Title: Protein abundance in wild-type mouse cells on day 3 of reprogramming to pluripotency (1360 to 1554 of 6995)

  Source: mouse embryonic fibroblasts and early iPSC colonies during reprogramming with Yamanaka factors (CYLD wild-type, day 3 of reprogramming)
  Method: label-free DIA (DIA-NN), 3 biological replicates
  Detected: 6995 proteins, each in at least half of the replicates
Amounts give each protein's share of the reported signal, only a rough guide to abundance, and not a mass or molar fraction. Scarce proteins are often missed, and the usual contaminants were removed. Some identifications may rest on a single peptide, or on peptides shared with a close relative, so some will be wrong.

  Krt19 – Keratin, type I cytoskeletal 19 | 100 ppm
  Agfg2 – Arf-GAP domain and FG repeat-containing protein 2 | 100 ppm
  Birc6 – Dual E2 ubiquitin-conjugating enzyme/E3 ubiquitin-protein ligase BIRC6 | 100 ppm
  Ap2s1 – AP-2 complex subunit sigma | 100 ppm
  Pacsin2 – Protein kinase C and casein kinase substrate in neurons protein 2 | 100 ppm
  Ptk7 – Inactive tyrosine-protein kinase 7 | 100 ppm
  Ctps2/Ctps1 – CTP synthase 2 | 100 ppm
  Myo9b – Unconventional myosin-IXb | 100 ppm
  Chmp4b – Charged multivesicular body protein 4b | 100 ppm
  Tbc1d9b – TBC1 domain family member 9B | 100 ppm
  Spcs2 – Signal peptidase complex subunit 2 | 100 ppm
  Ranbp3 – Ran-binding protein 3 | 100 ppm
  Capn1 – Calpain-1 catalytic subunit | 100 ppm
  Ahcyl2/Ahcyl1 – Putative adenosylhomocysteinase 3 | 100 ppm
  Ndufa2 – NADH dehydrogenase [ubiquinone] 1 alpha subcomplex subunit 2 | 100 ppm
  Polr2e – DNA-directed RNA polymerases I, II, and III subunit RPABC1 | 100 ppm
  Lin7c – Protein lin-7 homolog C | 100 ppm
  Flii – Protein flightless-1 homolog | 100 ppm
  Atp5if1 – ATPase inhibitor, mitochondrial | 100 ppm
  Suclg1 – Succinate--CoA ligase [ADP/GDP-forming] subunit alpha, mitochondrial | 100 ppm
  Uba3 – NEDD8-activating enzyme E1 catalytic subunit | 100 ppm
  Tmem109 – Voltage-gated monoatomic cation channel TMEM109 | 100 ppm
  Prdx3 – Thioredoxin-dependent peroxide reductase, mitochondrial | 100 ppm
  Xrcc5 – X-ray repair cross-complementing protein 5 | 100 ppm
  Hspa1b – Heat shock 70 kDa protein 1B | 100 ppm
  Srprb – Signal recognition particle receptor subunit beta | 100 ppm
  Cbx5 – Chromobox protein homolog 5 | 100 ppm
  Smyd5 – Protein-lysine N-trimethyltransferase SMYD5 | 100 ppm
  Grb10 – Growth factor receptor-bound protein 10 | 100 ppm
  Nol6 – Nucleolar protein 6 | 100 ppm
  Anp32e – Acidic leucine-rich nuclear phosphoprotein 32 family member E | 100 ppm
  Dctd – Deoxycytidylate deaminase | 100 ppm
  Tmem165 – Putative divalent cation/proton antiporter TMEM165 | 100 ppm
  Copg2/Copg1 – Coatomer subunit gamma-2 | 100 ppm
  Ube2r2/Cdc34 – Ubiquitin-conjugating enzyme E2 R2 | 100 ppm
  Rhog – Rho-related GTP-binding protein RhoG | 100 ppm
  Polr2k – DNA-directed RNA polymerases I, II, and III subunit RPABC4 | 100 ppm
  Tppp3 – Tubulin polymerization-promoting protein family member 3 | 100 ppm
  Vps29 – Vacuolar protein sorting-associated protein 29 | 100 ppm
  Ubap2l – Ubiquitin-associated protein 2-like | 100 ppm
  Xpo5 – Exportin-5 | 100 ppm
  Get3 – ATPase GET3 | 100 ppm
  Gtf2h2 – General transcription factor IIH subunit 2 | 100 ppm
  Alad – Delta-aminolevulinic acid dehydratase | 100 ppm
  Grb2 – Growth factor receptor-bound protein 2 | 100 ppm
  F11r – Junctional adhesion molecule A | 100 ppm
  Uba6 – Ubiquitin-like modifier-activating enzyme 6 | 100 ppm
  S100a10 – Protein S100-A10 | 100 ppm
  Thoc3 – THO complex subunit 3 | 100 ppm
  Farsb – Phenylalanine--tRNA ligase beta subunit | 100 ppm
  Pak4 – Serine/threonine-protein kinase PAK 4 | 100 ppm
  Pfas – Phosphoribosylformylglycinamidine synthase | 100 ppm
  Enoph1 – Enolase-phosphatase E1 | 100 ppm
  Tomm20 – Mitochondrial import receptor subunit TOM20 homolog | 100 ppm
  Mrps16 – Small ribosomal subunit protein bS16m | 100 ppm
  Ahcyl1 – S-adenosylhomocysteine hydrolase-like protein 1 | 100 ppm
  Rexo4 – RNA exonuclease 4 | 100 ppm
  Supt5h – Transcription elongation factor SPT5 | 100 ppm
  Dsp – Desmoplakin | 100 ppm
  Cers2 – Ceramide synthase 2 | 100 ppm
  Vasp – Vasodilator-stimulated phosphoprotein | 100 ppm
  Atp5me – ATP synthase F(0) complex subunit e, mitochondrial | 100 ppm
  Add1 – Alpha-adducin | 100 ppm
  Npepps – Puromycin-sensitive aminopeptidase | 100 ppm
  Cnpy2 – Protein canopy homolog 2 | 100 ppm
  Ddah2 – Putative hydrolase DDAH2 | 100 ppm
  Gsr – Glutathione reductase, mitochondrial | 100 ppm
  Fubp1 – Far upstream element-binding protein 1 | 100 ppm
  U2surp – U2 snRNP-associated SURP motif-containing protein | 100 ppm
  Rrp9 – U3 small nucleolar RNA-interacting protein 2 | 100 ppm
  Dad1 – Dolichyl-diphosphooligosaccharide--protein glycosyltransferase subunit DAD1 | 100 ppm
  Asph – Aspartyl/asparaginyl beta-hydroxylase | 100 ppm
  Comt – Catechol O-methyltransferase | 100 ppm
  Ubr2 – E3 ubiquitin-protein ligase UBR2 | 100 ppm
  Sptlc1 – Serine palmitoyltransferase 1 | 100 ppm
  Ctbp2 – C-terminal-binding protein 2 | 99 ppm
  Usp10 – Ubiquitin carboxyl-terminal hydrolase 10 | 99 ppm
  Palld – Palladin | 99 ppm
  Urod – Uroporphyrinogen decarboxylase | 99 ppm
  Sh3pxd2a – SH3 and PX domain-containing protein 2A | 99 ppm
  Ercc6l – DNA excision repair protein ERCC-6-like | 99 ppm
  Gclc – Glutamate--cysteine ligase catalytic subunit | 99 ppm
  Gtf2f1 – General transcription factor IIF subunit 1 | 99 ppm
  Luzp1 – Leucine zipper protein 1 | 99 ppm
  Nefh/Vim/Des – Neurofilament heavy polypeptide | 99 ppm
  Vps4b – Vacuolar protein sorting-associated protein 4B | 99 ppm
  Agfg1 – Arf-GAP domain and FG repeat-containing protein 1 | 99 ppm
  Osbpl11 – Oxysterol-binding protein-related protein 11 | 99 ppm
  Bag6 – Large proline-rich protein BAG6 | 99 ppm
  Pfdn2 – Prefoldin subunit 2 | 99 ppm
  Rars2 – Probable arginine--tRNA ligase, mitochondrial | 99 ppm
  Utp14a – U3 small nucleolar RNA-associated protein 14 homolog A | 99 ppm
  Mrpl15 – Large ribosomal subunit protein uL15m | 98 ppm
  Nup107 – Nuclear pore complex protein Nup107 | 98 ppm
  Dnajc13 – DnaJ heat shock protein family (Hsp40) member C13 | 98 ppm
  Cpsf2 – Cleavage and polyadenylation specificity factor subunit 2 | 98 ppm
  Dpysl5 – Dihydropyrimidinase-related protein 5 | 98 ppm
  Rab5b/Rab5a – Ras-related protein Rab-5B | 98 ppm
  Niban1 – Protein Niban 1 | 98 ppm
  Clpx – ATP-dependent clpX-like chaperone, mitochondrial | 98 ppm
  Fkbp5 – Peptidyl-prolyl cis-trans isomerase FKBP5 | 98 ppm
  Zfr – Zinc finger RNA-binding protein | 98 ppm
  Enam – Enamelin | 97 ppm
  Sacm1l – Phosphatidylinositol-3-phosphatase SAC1 | 97 ppm
  Sf3a3 – Splicing factor 3A subunit 3 | 97 ppm
  Hspbap1 – HSPB1-associated protein 1 | 97 ppm
  Cisd1 – CDGSH iron-sulfur domain-containing protein 1 | 97 ppm
  Pum3 – Pumilio homolog 3 | 97 ppm
  Dnmt1 – DNA (cytosine-5)-methyltransferase 1 | 97 ppm
  Gm5478 – Predicted pseudogene 5478 | 97 ppm
  Ckap5 – Cytoskeleton-associated protein 5 | 97 ppm
  Ssrp1 – FACT complex subunit SSRP1 | 97 ppm
  Cbx1 – Chromobox protein homolog 1 | 97 ppm
  Ddx47 – Probable ATP-dependent RNA helicase DDX47 | 96 ppm
  Cmpk1 – UMP-CMP kinase | 96 ppm
  Gsk3b – Glycogen synthase kinase-3 beta | 96 ppm
  Sumo1 – Small ubiquitin-related modifier 1 | 96 ppm
  Gstm1/Gstm2/Gstm5 – Glutathione S-transferase Mu 1 | 96 ppm
  Arhgdib – Rho GDP-dissociation inhibitor 2 | 96 ppm
  Ogt – UDP-N-acetylglucosamine--peptide N-acetylglucosaminyltransferase 110 kDa subunit | 96 ppm
  Podxl – Podocalyxin | 96 ppm
  Kdm1a – Lysine-specific histone demethylase 1A | 96 ppm
  Mpp1 – 55 kDa erythrocyte membrane protein | 96 ppm
  Prps1l1 – ribose-phosphate diphosphokinase | 96 ppm
  Lnpep – Leucyl-cystinyl aminopeptidase | 96 ppm
  Yars2 – Tyrosine--tRNA ligase, mitochondrial | 96 ppm
  Abraxas2 – BRISC complex subunit Abraxas 2 | 96 ppm
  Nup50 – Nuclear pore complex protein Nup50 | 96 ppm
  Pabpc2 – Poly(A)-binding protein, cytoplasmic 4-like | 95 ppm
  Gps1 – COP9 signalosome complex subunit 1 | 95 ppm
  Ccar2 – Cell cycle and apoptosis regulator protein 2 | 95 ppm
  Cstf3 – Cleavage stimulation factor subunit 3 | 95 ppm
  Psmd9 – 26S proteasome non-ATPase regulatory subunit 9 | 95 ppm
  Akt1 – RAC-alpha serine/threonine-protein kinase | 95 ppm
  Dnajc7 – DnaJ homolog subfamily C member 7 | 95 ppm
  Necap2 – Adaptin ear-binding coat-associated protein 2 | 95 ppm
  Prkar1a – cAMP-dependent protein kinase type I-alpha regulatory subunit | 95 ppm
  Prpf40a – Pre-mRNA-processing factor 40 homolog A | 94 ppm
  Ncam1 – Neural cell adhesion molecule 1 | 94 ppm
  Me1 – NADP-dependent malic enzyme | 94 ppm
  Emc2 – ER membrane protein complex subunit 2 | 94 ppm
  Tmem254 – Transmembrane protein 254 | 94 ppm
  Ddt – D-dopachrome decarboxylase | 94 ppm
  Mprip – Myosin phosphatase Rho-interacting protein | 94 ppm
  Cav1 – Caveolin-1 | 94 ppm
  Ctcf – Transcriptional repressor CTCF | 94 ppm
  Lsm7 – U6 snRNA-associated Sm-like protein LSm7 | 94 ppm
  Lss – Lanosterol synthase | 94 ppm
  Ifitm3 – Interferon-induced transmembrane protein 3 | 94 ppm
  Ndufv1 – NADH dehydrogenase [ubiquinone] flavoprotein 1, mitochondrial | 94 ppm
  Elp3 – Elongator complex protein 3 | 94 ppm
  Pds5b – Sister chromatid cohesion protein PDS5 homolog B | 94 ppm
  Dus3l – tRNA-dihydrouridine(47) synthase [NAD(P)(+)]-like | 94 ppm
  Ecpas – Proteasome adapter and scaffold protein ECM29 | 93 ppm
  Per3 – Period circadian protein homolog 3 | 93 ppm
  Prdx5 – Peroxiredoxin-5, mitochondrial | 93 ppm
  Ddi2 – Protein DDI1 homolog 2 | 93 ppm
  Thumpd1 – THUMP domain-containing protein 1 | 93 ppm
  Strbp – Spermatid perinuclear RNA-binding protein | 93 ppm
  Ddx54 – ATP-dependent RNA helicase DDX54 | 93 ppm
  Pttg1ip – Pituitary tumor-transforming gene 1 protein-interacting protein | 93 ppm
  Utp20 – Small subunit processome component 20 homolog | 93 ppm
  Celf1/Celf2 – CUGBP Elav-like family member 1 | 93 ppm
  Tomm34 – Mitochondrial import receptor subunit TOM34 | 93 ppm
  Rpa2 – Replication protein A 32 kDa subunit | 93 ppm
  Adgrf5 – Adhesion G protein-coupled receptor F5 | 93 ppm, detected in 2 of 3
  Dock9 – Dedicator of cytokinesis protein 9 | 93 ppm
  Prpf6 – Pre-mRNA-processing factor 6 | 92 ppm
  Aamp – Angio-associated migratory protein | 92 ppm
  Slc27a4 – Long-chain fatty acid transport protein 4 | 92 ppm
  Hnrnph2 – Heterogeneous nuclear ribonucleoprotein H2 | 92 ppm
  Ppm1g – Protein phosphatase 1G | 92 ppm
  Nup214 – Nuclear pore complex protein Nup214 | 92 ppm
  Aldh7a1 – Alpha-aminoadipic semialdehyde dehydrogenase | 92 ppm
  Nit2 – Omega-amidase NIT2 | 92 ppm
  Skic8 – Superkiller complex protein 8 | 92 ppm
  Nipsnap3b – Protein NipSnap homolog 3B | 92 ppm
  Ndufs1 – NADH-ubiquinone oxidoreductase 75 kDa subunit, mitochondrial | 92 ppm
  Bpnt2 – Golgi-resident adenosine 3',5'-bisphosphate 3'-phosphatase | 92 ppm
  Nmral1 – NmrA-like family domain-containing protein 1 | 92 ppm
  Atp5f1d – ATP synthase F(1) complex subunit delta, mitochondrial | 92 ppm
  Sec24d – Sec24-related gene family, member D (S. cerevisiae) | 91 ppm
  Chaf1b – Chromatin assembly factor 1 subunit B | 91 ppm
  Pdxdc1 – Pyridoxal-dependent decarboxylase domain-containing protein 1 | 91 ppm
  Erp29 – Endoplasmic reticulum resident protein 29 | 91 ppm
  Eif2b1 – Translation initiation factor eIF2B subunit alpha | 91 ppm
  Atp5pf – ATP synthase peripheral stalk subunit F6, mitochondrial | 91 ppm
  Stx12 – Syntaxin-12 | 91 ppm
  Srpra – Signal recognition particle receptor subunit alpha | 91 ppm
  L1td1 – LINE-1 type transposase domain-containing protein 1 | 91 ppm
  Nmt2 – Glycylpeptide N-tetradecanoyltransferase 2 | 91 ppm
  Cyb5b – Cytochrome b5 type B | 91 ppm
  Pym1 – Partner of Y14 and mago | 91 ppm
  Gnai1/Gnai2 – Guanine nucleotide-binding protein G(i) subunit alpha-1 | 90 ppm
  Cpox – Oxygen-dependent coproporphyrinogen-III oxidase, mitochondrial | 90 ppm